== proS, Proline--tRNA ligase in Staphylococcus aureus ==

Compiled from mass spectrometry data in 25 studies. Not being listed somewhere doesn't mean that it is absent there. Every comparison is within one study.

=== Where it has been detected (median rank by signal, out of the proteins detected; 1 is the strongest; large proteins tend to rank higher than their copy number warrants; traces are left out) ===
  cultured cells  #220 of 1300 (22 studies, middle half 140 to 280)

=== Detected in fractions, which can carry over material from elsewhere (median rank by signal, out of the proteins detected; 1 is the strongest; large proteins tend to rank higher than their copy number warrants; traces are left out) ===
  cultured cells, insoluble fraction  #77 of 600 (1 study)
  cultured cells, cell surface  #120 of 660 (2 studies, 72 to 170)
  cultured cells, cytoplasm  #200 of 730 (1 study)
  cultured cells, culture medium  #420 of 1400 (1 study)

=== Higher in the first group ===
  6 µM L15 (5 h) vs DMSO — Staphylococcus aureus USA300 Lac (JE2) cells — 2.3-fold (n=4)
  growth on bovine serum vs growth on BHI — Staphylococcus aureus JE2 (MRSA) cultures grown on agar — 1.7-fold (n=5)

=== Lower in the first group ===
  16 h vs 3 h of growth — cells of Staphylococcus aureus USA300 LAC grown in TSB — 1.6-fold (n=4)
  6 h vs 3 h of growth — secreted proteins from Staphylococcus aureus USA300 LAC cultures grown in TSB — 4-fold (n=4)
  16 h vs 3 h of growth — secreted proteins from Staphylococcus aureus USA300 LAC cultures grown in TSB — 4.8-fold (n=4)

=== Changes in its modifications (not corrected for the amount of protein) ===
  T248 phosphorylation (Q2G1Z4): stp deletion vs wild type — Staphylococcus aureus cultures exposed to acidic DMEM — 1.8-fold lower (n=4)
  T248 phosphorylation (Q2G1Z4): acidic pH 5.5 vs pH 7.4, wild type — Staphylococcus aureus NCTC 8325 cells — 1.9-fold lower (n=4)